## Glycine max GLYMA_09G258000 – Cysteine synthase

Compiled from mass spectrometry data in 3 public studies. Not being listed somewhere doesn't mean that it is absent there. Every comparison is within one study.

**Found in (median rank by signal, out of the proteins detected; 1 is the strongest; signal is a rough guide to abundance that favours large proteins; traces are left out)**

- leaf [#830 of 4500 (2 studies, 730 to 930)]
- root [#2800 of 5500 (1 study)]

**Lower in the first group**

- low phosphate vs high phosphate, in first trifoliate leaves of soybean (Williams 82) seedlings grown hydroponically: 1.6-fold (n=3)